== Mus musculus Neutrophil gelatinase-associated lipocalin (Lcn2) [P11672] ==

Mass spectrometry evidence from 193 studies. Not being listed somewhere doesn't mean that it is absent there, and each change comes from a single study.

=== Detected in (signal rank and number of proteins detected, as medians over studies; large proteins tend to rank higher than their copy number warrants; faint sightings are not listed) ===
• blood myeloid cells — #12 of 6000 (1 study)
• bone marrow neutrophils — #25 of 4000 (3 studies, 24 to 46)
• calvaria — #28 of 4600 (1 study)
• Hoxb8-derived neutrophils — #31 of 3900 (1 study)
• forearm bone — #47 of 6400 (1 study)
• pelvis — #48 of 6100 (1 study)
• bone marrow — #39 of 2600 (5 studies, 15 to 83)
• blood plasma (Mus musculus with Candida albicans) — #23 of 450 (1 study)
• lung neutrophils — #72 of 4000 (2 studies, 56 to 88)
• lineage-negative bone marrow cells — #77 of 4000 (1 study)
• femur — #88 of 3700 (2 studies, 55 to 120)
• monocytic MDSCs — #70 of 1900 (1 study)
• saliva — #110 of 2700 (1 study)
• bone marrow myeloid cells — #41 of 300 (1 study)
• urine — #68 of 620 (4 studies, 21 to 130)
• seminal vesicle fluid — #64 of 530 (2 studies, 52 to 75)
• bronchoalveolar lavage fluid — #96 of 1100 (3 studies, 66 to 280)
• myeloid-derived suppressor cells — #74 of 340 (1 study)
• synovial fluid — #290 of 2000 (1 study)
• ascites — #370 of 1500 (2 studies, 340 to 390)
• spleen — #830 of 6300 (12 studies, middle half 560 to 1200)
• bone marrow-derived dendritic cells — #610 of 3200 (1 study)
• tear fluid — #400 of 1100 (2 studies, 170 to 630)
• cochlea — #430 of 1300 (1 study)
• hepatocytes — #1100 of 7100 (2 studies, 550 to 1600)
• LM3 cells — #1100 of 5800 (1 study)
• kidney abscess (Mus musculus with Staphylococcus aureus) — #660 of 2100 (1 study)
• primary hepatocytes — #1000 of 4900 (2 studies, 820 to 1200)
• abscess interface (Mus musculus with Staphylococcus aureus) — #700 of 2200 (1 study)
• kidney cortex — #760 of 1800 (1 study)
• leukemia stem cells — #1500 of 6100 (2 studies, 980 to 2000)
• sperm — #1200 of 4200 (3 studies, 700 to 2600)
• prostate — #1100 of 3100 (2 studies, 930 to 1200)
• blood plasma — #640 of 1100 (5 studies, 110 to 1100)
• microglia — #1700 of 6000 (3 studies, 290 to 2900)
• cerebrospinal fluid — #1000 of 1900 (3 studies, 430 to 1200)
• peripheral nerve — #1300 of 2900 (1 study)
• spinal cord macrophages — #2100 of 8400 (1 study)
• lung — #1800 of 5700 (19 studies, middle half 850 to 2300)
• reprogrammed hepatocytes — #1500 of 3800 (1 study)
• pancreatic ductal adenocarcinoma xenograft (Homo sapiens with Mus musculus) — #1300 of 2800 (1 study)
• kidney (Mus musculus with Mouse kidney parvovirus) — #1200 of 2100 (1 study)
• cecal contents (microbial community with Mus musculus) — #1100 of 1800 (1 study)
• splenic red pulp macrophages — #2200 of 6400 (1 study)
• colon — #2100 of 5700 (6 studies, 870 to 3500)
• preosteoclasts — #2200 of 5600 (1 study)
• testis — #2400 of 5900 (3 studies, 540 to 3800)
• AML cells — #2300 of 5600 (1 study)
• bone marrow inflammatory monocytes — #2600 of 6700 (1 study)
• cultured microglia — #2800 of 7000 (1 study)
• epididymal white adipose tissue — #2400 of 4800 (3 studies, 2100 to 4600)
• skeletal muscle — #2100 of 3700 (1 study)
• liver — #2700 of 5900 (22 studies, middle half 1500 to 3900)
• forepaw — #2100 of 3500 (1 study)
• heart infarct border zone — #2000 of 2900 (1 study)
• kidney medullary cells — #2500 of 4200 (1 study)
• kidney — #3100 of 6700 (7 studies, 530 to 4200)
• pancreatic islets — #3700 of 8500 (2 studies, 1500 to 5900)
• subcutaneous adipose tissue — #3200 of 6200 (2 studies, 370 to 6000)
• brain endothelial cells — #3300 of 6400 (2 studies, 1600 to 5000)
• paw skin — #3500 of 6900 (2 studies, 2800 to 4200)
• gonadal adipose tissue — #3400 of 6400 (1 study)
• CD4+ T cells — #3400 of 6000 (2 studies, 2700 to 4100)
• intestinal epithelial cells — #3900 of 7300 (1 study)
• visceral adipose tissue — #3900 of 6300 (2 studies, 2000 to 5700)
• cerebral cortex — #4000 of 6800 (1 study)
• bone marrow-derived macrophages — #4000 of 6100 (3 studies, 620 to 4700)
• neuroblastoma tumor — #4800 of 8200 (2 studies, 3400 to 6200)
• liver sinusoidal endothelial cells — #4400 of 6500 (1 study)
• pancreas — #4800 of 7900 (1 study)
• glomeruli — #6500 of 9700 (1 study)

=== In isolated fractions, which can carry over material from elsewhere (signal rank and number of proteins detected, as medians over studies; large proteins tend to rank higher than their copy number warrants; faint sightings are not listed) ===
• cortical cultures, culture medium — #15 of 2500 (1 study)
• reprogrammed hepatocytes, culture medium — #15 of 1700 (1 study)
• bone marrow neutrophils, neutrophil extracellular traps (Mus musculus with SFTS virus) — #33 of 4200 (1 study)
• bone marrow neutrophils, neutrophil extracellular traps — #56 of 4600 (1 study)
• bone marrow c-Kit+ cells, culture medium — #36 of 1000 (1 study)
• brain endothelial cells, culture medium — #57 of 2000 (1 study)
• cortical cultures, culture medium (Mus musculus with Human alphaherpesvirus 1) — #69 of 2600 (1 study)
• mast cell intracellular traps, secretome — #30 of 440 (1 study)
• bone marrow-derived macrophages, extracellular vesicles — #56 of 830 (1 study)
• primary hepatocytes, culture medium — #150 of 2900 (1 study)
• bone marrow, membranes — #470 of 8500 (1 study)
• 3T3-J2 fibroblasts, culture medium — #210 of 1100 (1 study)
• blood serum, glycoprotein enrichment — #170 of 600 (1 study)
• Renca cells, extracellular vesicles — #210 of 840 (1 study)
• bone marrow, cytoplasm — #630 of 7300 (1 study)

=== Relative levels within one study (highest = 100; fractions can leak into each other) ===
• lung 100, spleen 30
• cultured microglia 100, microglia 2
• bone marrow 100, spleen 13, lung 3, gonadal adipose tissue 1, down to subcutaneous white adipose tissue 1
• paw skin 100, dorsal root ganglion 14, sciatic nerve 13
• fractions of 4T1 cells: 2800 g pellet 100, motile vesicles 58, large extracellular vesicles 51, blebbisomes 17, down to small extracellular vesicles 10

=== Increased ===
• low-quality vs standard-quality feeder layer, medium at 6 h [conditioned medium of lethally irradiated mouse 3T3-J2 fibroblast feeder cells]: 1.7x (n=3)
• low-quality vs standard-quality feeder layer, medium at 16 h [conditioned medium of lethally irradiated mouse 3T3-J2 fibroblast feeder cells]: 2.5x (n=3)
• Lactobacillus reuteri lysate vs untreated, day 2 of differentiation [3T3-L1 adipocytes differentiated in culture]: 32x (n=4)
• Lactobacillus reuteri lysate vs untreated, day 8 of differentiation [3T3-L1 adipocytes differentiated in culture]: quantified only in reuteri day 8 (n=4)
• Candida albicans infection vs naive, in wild-type mice [blood plasma of C57BL/6J wild-type mice]: 98x (n=6)
• yeast infection (72 h) vs naive, in wild-type mice [blood plasma of 8-week-old C57BL/6J wild-type mice]: 98x (n=6)
• 5 days after Trypanosoma brucei brucei infection vs before infection, in control Black mice [blood plasma of C57BL/6 (Black) mice]: 20x (n=4)
• 5 days after Trypanosoma brucei brucei infection vs before infection, in haptoglobin-knockout mice [blood plasma of haptoglobin-knockout mice]: 17x (n=4)
• malaria-associated ARDS at 7 days post-infection vs uninfected control [serum of adult male DBA/2 mice]: 28x (n=4)
• malaria-associated ARDS at 9 days post-infection vs uninfected control [serum of adult male DBA/2 mice]: 4.4x (n=4)
• malaria-associated ARDS at 7 days post-infection vs uninfected control [TCA/acetone-precipitated serum of adult male DBA/2 mice]: quantified only in ARDS 7 dpi (n=4)
• malaria-associated ARDS at 9 days post-infection vs uninfected control [TCA/acetone-precipitated serum of adult male DBA/2 mice]: quantified only in ARDS 9 dpi (n=4)
• adenine-induced chronic kidney disease vs control diet, both vehicle-treated [blood serum of adult male C57BL/6JCrl mice]: 4.4x (n=5)
• H. pylori gavage (4 weeks) vs water gavage [serum of mice]: 5.5x (n=6)
• LPS plus dexamethasone vs LPS alone (24 h) [bone marrow-derived macrophages differentiated in vitro with M-CSF from C57BL/6J mice]: 15x (n=4)
• carbon black (162 µg, day 1) vs vehicle control [bronchoalveolar lavage fluid of mice after intratracheal instillation]: 6.7x (n=3)
• carbon black (162 µg, day 3) vs vehicle control [bronchoalveolar lavage fluid of mice after intratracheal instillation]: 2.7x (n=3)
• LPS (48 h) vs unchallenged, wild type mice [bronchoalveolar lavage fluid of mice]: 8.5x
• LPS (48 h) vs unchallenged, mannose receptor knockout mice [bronchoalveolar lavage fluid of mice]: 22x
• A30P alpha-synuclein transgenic vs wild type, at 18 months of age [cerebrospinal fluid of mice]: 21x (n=6)
• 18 months vs 3 months of age, A30P transgenic [cerebrospinal fluid of mice]: 11x (n=6)
• Beng50 vs untreated, wild-type cells [cultured mouse cells with wild-type ZNG1]: quantified only in WT Beng50 (n=4)
• treated vs untreated [distal colon of mice]: 17x (n=8)
• RDEB vs wild type, 3-4 weeks old [forepaws of mice]: 19x (n=3)
• LPS (24 h) vs untreated, in wild type cells [immortalized adult-derived mouse microglial (IMG) cells]: quantified only in WT LPS (n=3)
• LPS (24 h) vs untreated, in Kdm5b knockout cells [immortalized adult-derived mouse microglial (IMG) cells]: quantified only in KO LPS (n=3)
• sepsis-associated acute kidney injury vs sepsis without kidney injury, both 24 h after LPS [kidney of adult male C57BL/6 mice]: 16x (n=6)
• ischemia-reperfusion injury vs sham, both on control diet [kidney of male mice]: 93x (n=3)
• ischemia-reperfusion injury vs sham, both on methionine-deprived diet [kidney of male mice]: 34x (n=3)
• liver-specific Uox knockout vs control [kidney of mice with hepatocyte-specific Uox deletion and control mice]: 3.2x (n=6)
• Slc6a6 (TauT) knockout vs wild type [Lin-negative leukemia stem cells sorted from spleens of leukemic mice]: 3.8x (n=5)
• DEN-induced tumor vs saline-treated liver [mitochondria isolated from liver of adult C3H/HeJ mice]: 4.1x (n=8)
• Apc/Smad4 intestinal cancer cachexia vs wild-type littermates, females [liver of C57BL/6N-background mice]: 1.8x (n=2)
• Apc/Smad4 intestinal cancer cachexia vs wild-type littermates, males [liver of C57BL/6N-background mice]: 2.1x (n=2)
• SEKI melanoma xenograft cachexia vs tumour-free controls, females [liver of BALB/c nude mice]: 2.4x (n=2)
• SEKI melanoma xenograft cachexia vs tumour-free controls, males [liver of BALB/c nude mice]: 2.4x (n=2)
• CDAHFD vs regular chow [liver of mice]: 13x (n=6)
• CCl4 vs olive oil control [liver of male C57BL/6 mice]: 1.9x (n=3)
• HPRT1 DsiRNA lipid nanoparticles vs no lipid nanoparticles, wild type [liver of mice]: 6.2x (n=3)
• HPRT1 DsiRNA lipid nanoparticles vs no lipid nanoparticles, LDLR knockout [liver of mice]: 5.9x (n=3)
• hepatocyte Tsc1 knockout with RagA GTP vs wild type [livers of adult female mice after 24 h fasting]: 3.4x (n=4)
• advanced NASH (fibrotic) vs normal [liver of mice]: 3.3x (n=8)
• liver-specific Lonp1 knockout vs wild type [liver of mice]: 2.3x (n=3)
• hepatocyte-specific Atg7 knockout vs control [cytoplasmic fraction of livers from 3-month-old C57BL/6 mice]: 20x
• hepatocyte Atg7 knockout with p62 S351A vs control [cytoplasmic fraction of livers from 3-month-old C57BL/6 mice]: 22x
• hepatocyte Atg7 knockout with p62 T352A vs control [cytoplasmic fraction of livers from 3-month-old C57BL/6 mice]: 10x
• C26 tumour-bearing cachexia vs PBS control, both vehicle-treated [liver of adult male CD2F1 mice]: quantified only in cachexia vehicle (n=4)
• with gut microbiota vs germ-free, both fed high oleic safflower oil diet [liver of mice]: 1.8x (n=5)
• high-fat diet vs normal chow diet [liver of mice]: 4.7x (n=8)
• LPS vs saline control [lung of adult male C57BL/6 mice]: 6.7x (n=3)
• LPS plus insulin vs saline control [lung of adult male C57BL/6 mice]: 6.7x (n=3)
• monocytic MDSC vs TAM [purified monocytic myeloid-derived suppressor cells differentiated ex vivo from bone marrow of C57BL/6 mice vs ex vivo differentiated bone marrow-derived myeloid cells of C57BL/6 mice cultured in B16F0-MCSF conditioned medium]: 15x (n=3)
• CpG vs mock [MutuDC dendritic cell line from mouse]: quantified only in CpG (n=3)
• cerulein-induced acute pancreatitis vs sham [pancreas of mice]: 11x (n=6)
• 24 h 2D culture of primary hepatocytes vs whole liver [primary hepatocytes isolated from liver of adult male C57BL/6NTac mice and 2D-cultured vs liver of adult male C57BL/6NTac mice]: quantified only in Cultured 24 h (n=8)
• doxycycline-induced ERG expression vs untreated [secreted proteins in conditioned medium of mouse prostate organoids carrying a doxycycline-inducible ERG vector]: 79x (n=4)
• treated vs untreated [proximal colon of mice]: 85x (n=8)
• repeated LPS stimulation (LPS-tolerant) vs untreated [serum-free culture medium (secretome) of mouse RAW264.7 macrophages]: quantified only in LPS tolerant (n=4)
• repeated LPS stimulation (LPS-tolerant) vs single LPS stimulation [serum-free culture medium (secretome) of mouse RAW264.7 macrophages]: quantified only in LPS tolerant (n=4)
• LPS (24 h) vs untreated [serum-free culture medium (secretome) of mouse RAW 264.7 macrophage cells]: 120x (n=3)
• imiquimod with vehicle gel vs vehicle gel only [back skin of adult mice]: 30x (n=6)
• corneal abrasion (18 h) vs basal, in Pax6+/+ mice [tears of adult female mice]: 16x (n=5)
• corneal abrasion (18 h) vs basal, in Pax6+/- mutant mice [tears of adult female mice]: 8.8x (n=5)
• corneal abrasion (18 h) vs basal, in Pax6+/- mutant mice [tears of adult male mice]: 7.2x (n=5)
• E. coli-induced prostatic inflammation vs saline control, both with nitrofurantoin [urine of adult male C57BL/6J mice]: 22x (n=4)

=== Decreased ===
• GATA-2 -77 enhancer mutant vs wild type [FACS-sorted blood progenitor cells from mice]: 6.8x (n=3)
• methyl beta-cyclodextrin (24 h) vs vehicle [membrane fraction of bone marrow cells from INR leukemic mice cultured ex vivo]: 3.2x (n=3)
• Compound 27 Elovl1 inhibitor (7 days) vs vehicle [membrane fraction of bone marrow cells from INR leukemic mice co-cultured with bone marrow endothelial cells]: 2.4x (n=3)
• neonatal vs normal-hearing adult [cochleae of male BALB/c mice vs cochleae of adult male BALB/c mice]: quantified only in Normal adult (n=3)
• methionine-deprived diet vs control diet, both after ischemia-reperfusion injury [kidney of male mice]: 2.1x (n=3)
• Cideb ASO vs control ASO, both on CDAHFD [liver of mice fed a choline-deficient, L-amino acid-defined, high-fat diet]: 3.1x (n=6)
• 4 weeks vs 1 week of age [liver of C57BL/6J mice]: 5.1x (n=10)
• HCC recurrence vs no recurrence [distant normal liver tissue of mice with hepatocellular carcinoma]: 2.3x (n=7)
• bleomycin (21 days) vs PBS, in wild type [lung of adult C57BL/6J mice]: 1.4x (n=3)
• Ndufs4 knockout vs non-targeting control [allograft tumors of mouse melanoma cells grown in C57BL/6 mice]: 3.1x (n=4)
• zileuton vs vehicle gel, both with imiquimod [back skin of adult mice]: 4.6x (n=6)
• cligosiban vs vehicle gel, both with imiquimod [back skin of adult mice]: 11x (n=6)
• anti-IL-17RA antibody vs vehicle gel, both with imiquimod [back skin of adult mice]: 8.2x (n=6)
• Mov10l1 conditional knockout vs littermate control [testes of adult mice]: 1.8x (n=5)

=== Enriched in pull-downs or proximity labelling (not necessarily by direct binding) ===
• LysoTag (L+) lysosome IP vs control (L-) IP [lysosome immunoprecipitates from liver of adult mice]: 45x (n=3)

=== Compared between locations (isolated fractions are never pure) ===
• MoVes vs small EVs [extracellular vesicles from mouse 4T1 breast cancer cells]: 6.2x higher (n=3)
• isolated brain endothelial cells vs full brain tissue [Mus musculus]: quantified only in Brain endothelial cells (n=4)
• kidney vs liver, ZT4 [Mus musculus nuclear extract]: quantified only in Kidney ZT4 (n=3)
• lung vs kidney [Mus musculus]: quantified only in lung (n=3)
• lung vs liver, ZT7 [Mus musculus nuclear extract]: 22x higher (n=3)
• lung vs liver, ZT10 [Mus musculus nuclear extract]: quantified only in Lung ZT10 (n=3)